# Homo sapiens CRCP, DNA-directed RNA polymerase III subunit RPC9

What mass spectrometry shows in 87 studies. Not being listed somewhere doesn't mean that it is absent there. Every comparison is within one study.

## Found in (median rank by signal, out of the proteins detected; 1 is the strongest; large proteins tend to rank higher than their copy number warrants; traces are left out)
PSN1 cells [#1300 of 8900 (1 study)]
trophectoderm-like cells [#2200 of 8600 (1 study)]
HEK293T cells (Homo sapiens with Severe acute respiratory syndrome coronavirus 2) [#2100 of 5200 (1 study)]
colon organoids [#2800 of 6800 (1 study)]
mobilized peripheral blood CD34+ cells [#3200 of 8300 (1 study)]
OV81.2 cells [#3300 of 7200 (1 study)]
K562 cells [#3300 of 7300 (6 studies, 1400 to 4800)]
leukemic stem/progenitor cells [#3600 of 7800 (1 study)]
T-REx-293 cells [#3900 of 8900 (1 study)]
A375 cells [#3700 of 7400 (2 studies, 1700 to 5600)]
U2OS cells [#4000 of 7600 (3 studies, 3500 to 4800)]
2-cell embryo [#3700 of 6100 (1 study)]
HEK293T cells [#4000 of 7000 (10 studies, middle half 3200 to 4500)]
germinal vesicle oocytes [#3700 of 6000 (1 study)]
BE(2)-C cells [#4400 of 7400 (1 study)]
A2780 cells [#4500 of 7300 (1 study)]
HMy2.C1R cells [#4700 of 7700 (1 study)]
HEK293 cells [#4700 of 7800 (8 studies, middle half 4400 to 5500)]
SH-SY5Y cells [#4600 of 7300 (2 studies, 4400 to 4800)]
LP-1 cells [#4900 of 8100 (1 study)]
OPM-2 cells [#4900 of 8100 (1 study)]
22Rv1 cells [#4700 of 7300 (1 study)]
Merkel cell carcinoma xenograft tumor (Homo sapiens with Mus musculus) [#5700 of 11000 (1 study)]
lymphoma cell lines [#5300 of 9100 (1 study)]
prostate cancer cells [#5600 of 9600 (1 study)]
SUM159PT cells [#4900 of 7200 (1 study)]
MEG-01 cells [#4900 of 7300 (2 studies, 4800 to 5000)]
melanoma cells [#5000 of 7400 (1 study)]
PC-3 cells [#5300 of 8300 (2 studies, 4500 to 6100)]
EBC-1 cells [#4900 of 7100 (1 study)]
Jurkat cells [#5100 of 7600 (2 studies, 4600 to 5700)]
PANC-1 cells [#5600 of 8500 (2 studies, 5400 to 5700)]
induced pluripotent stem cells [#5700 of 8800 (2 studies, 5500 to 5900)]
HCT116 cells [#5700 of 8300 (3 studies, 4100 to 6500)]
HepG2 cells [#5900 of 8900 (2 studies, 5300 to 6500)]
LS180 cells [#6600 of 11000 (1 study)]
LNCaP cells [#6100 of 8800 (1 study)]
MDA-MB-468 cells [#6900 of 11000 (1 study)]
1321N1 cells [#7200 of 11000 (1 study)]
SK-MEL-28 cells [#7400 of 11000 (1 study)]

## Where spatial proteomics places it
nucleus [NCI-H727 cells]
cytosol (UniProt gives nucleus and cell membrane) [HEK293 cells]

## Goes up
human 22Rv1 prostate cancer cells vs human RWPE-1 benign prostate epithelial cells | 22Rv1 prostate cancer cells vs benign RWPE-1 cells, both in MEM | 1.5× (n=3)
primary B cells isolated from human peripheral blood and cultured | EBV infection (2 days) vs uninfected | 1.6× (n=3)
primary B cells isolated from human peripheral blood and cultured | EBV infection (4 days) vs uninfected | 1.8× (n=3)
primary B cells isolated from human peripheral blood and cultured | EBV infection (7 days) vs uninfected | 1.6× (n=3)
crude chromatin fraction of human HEK293 cells | heat shock vs control | 2.7× (n=3)
crude chromatin fraction of human HEK293 cells | heat shock followed by recovery vs control | 2.5× (n=3)
human induced pluripotent stem cells 201B7 vs human dermal fibroblasts HDF1388 in culture | iPSC 201B7 vs parental dermal fibroblasts | quantified only in iPSC (n=3)
human MNT-1 melanoma cells | Benzyl-alpha-GalNAc vs untreated | 1.8× (n=4)
in vitro differentiated human SGBS adipocytes | 10 µM TBBPS vs DMSO (8 days) | 1.8× (n=4)
in vitro differentiated human SGBS adipocytes | 10 µM TCBPS vs DMSO (8 days) | 1.7× (n=4)

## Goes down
human A431 epidermoid carcinoma cells | gefitinib (48 h) vs untreated, both with control siRNA | 1.5× (n=3)
cultured human cells | covalent PIN1 inhibitor CL41 vs DMSO | 1.4× (n=2)
cultured human cells | covalent PIN1 inhibitor CL71 vs DMSO | 1.4× (n=2)
human DLD-1 colorectal cancer cells | WEHI-092 (10 µM, 6 h) vs DMSO | 1.5× (n=5)
human DLD-1 colorectal adenocarcinoma cells | WEHI-092 (6 h) vs DMSO | 1.5× (n=5)
human HCC827 lung adenocarcinoma cells | gefitinib-resistant HCC827/GR vs parental HCC827 | 2.5× (n=3)
human HEK293 cells | COX6B1 knockout vs wild type | 1.8× (n=3)
NP-40-soluble fraction of human IMR90 lung fibroblasts | replicative senescent vs proliferative, both ATP-supplemented | 1.8× (n=4)
proliferative early-passage human IMR90 lung fibroblasts | serum starvation (0.01% FBS, 1 day) vs complete medium | 1.6× (n=3)
human hiPSC-derived Ngn2-induced neurons vs human hiPSCs | Ngn2-induced neurons (18 days) vs hiPSCs | 30× (n=2)
H9 human embryonic stem cells differentiating into induced neurons by NGN2 induction | day 8 vs day 0 of neuronal differentiation | 1.3× (n=2)
H9 human embryonic stem cells differentiating into induced neurons by NGN2 induction | day 10 vs day 0 of neuronal differentiation | 1.4× (n=2)
H9 human embryonic stem cells differentiating into induced neurons by NGN2 induction | day 12 vs day 0 of neuronal differentiation | 1.4× (n=2)
human iPSC-derived cells carrying doxycycline-inducible NGN2, cultured feeder-free | day 7 of neuronal induction vs undifferentiated iPSCs | 1.8× (n=3)
human LM3 hepatocellular carcinoma cells | MALAT1 knockdown vs negative control | quantified only in control (n=3)
human MCF-7 breast cancer cells FACS-sorted from 3D spheroids | co-culture with neural progenitor cells vs spheroids alone | 1.6× (n=4)
human MCF7 breast cancer cells | long-term estrogen deprivation vs parental regular medium | 1.8× (n=3)
human PC3 cells | compound T (48 h) vs DMSO | 1.7× (n=3)
human ReNcell neural stem cells differentiated into neurons | day 3 vs day 0 of neuronal induction, 2D culture | 1.4× (n=2)
human ReNcell neural stem cells differentiated into neurons | day 8 vs day 0 of neuronal induction, 2D culture | 1.7× (n=2)
human ReNcell neural stem cells differentiated into neurons | day 18 vs day 0 of neuronal induction, 2D culture | 1.5× (n=2)
in vitro differentiated human SGBS adipocytes | 10 µM TBBPA vs DMSO (8 days) | 1.9× (n=4)
human SU-DHL-6 diffuse large B cell lymphoma cells | DOT1L inhibitor plus EZH2 inhibitor vs DMSO | 2.4× (n=4)
human U251 glioblastoma cells under continuous temozolomide treatment | temozolomide for 10 days vs untreated | 2.3× (n=5)

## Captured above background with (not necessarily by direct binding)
streptavidin pull-downs of BioID-labelled proteins from human Flp-In T-REx 293 cells | UXT BioID vs EGFP BioID, with FBS | quantified only in UXT FBS (n=3)
streptavidin pull-downs of BioID-labelled proteins from human Flp-In T-REx 293 cells | UXT BioID vs EGFP BioID, starvation | quantified only in UXT starved (n=3)
anti-IGF2BP3 or control IgG immunoprecipitates from human HCT116 cells | anti-IGF2BP3 pull-down vs control IgG, DMSO vehicle | quantified only in IGF2BP3 DMSO (n=3)
anti-IGF2BP3 or control IgG immunoprecipitates from human HCT116 cells | anti-IGF2BP3 pull-down vs control IgG, tunicamycin | quantified only in IGF2BP3 tunicamycin (n=3)
anti-IGF2BP3 or control IgG immunoprecipitates from human HCT116 cells | anti-IGF2BP3 pull-down with RNase wash vs control IgG, DMSO vehicle | quantified only in IGF2BP3 DMSO RNase (n=3)
anti-FLAG pull-downs from human HEK293 cells transfected with FLAG-tagged constructs | FLAG-POLR3B wild type pull-down vs empty FLAG vector, both with riluzole | quantified only in WT riluzole (n=3)
streptavidin pull-downs of biotinylated proteins from human HEK293 DPP9 knockout Flp-In T-REx cells | HA-miniTurboID-DPP9 S730A pull-down vs cells without bait, both with thapsigargin | quantified only in mTB-DPP9 S730A bait (n=2)
streptavidin-bead pull-downs from human HEK293T cell lysate | nucleosome pull-down vs empty beads | 26× (n=3)
streptavidin-bead pull-downs from human HEK293T cell lysate | chromatosome (unmodified H1.2) pull-down vs empty beads | 22× (n=3)
lysates of interferon-treated, differentiated HBV-replicating HepG2H1.3 cells, pulled down with streptavidin beads | double-stranded DNA oligomer 033 pull-down vs beads only | quantified only in dsDNA 033 (n=4)
streptavidin pull-downs from human RPMI8226 cells expressing TurboID-CSN5 | TurboID-CSN5 with biotin vs without biotin | quantified only in biotin (n=3)
nucleic acid affinity pull-downs from lysates of human THP-1 cells | double-stranded ISD vs single-stranded ISD DNA | 8.3× (n=3)

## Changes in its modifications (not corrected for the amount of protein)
S37 phosphorylation (O75575): human ML-1 cells | 10% serum (10 min) vs untreated | 2.6× lower (n=4)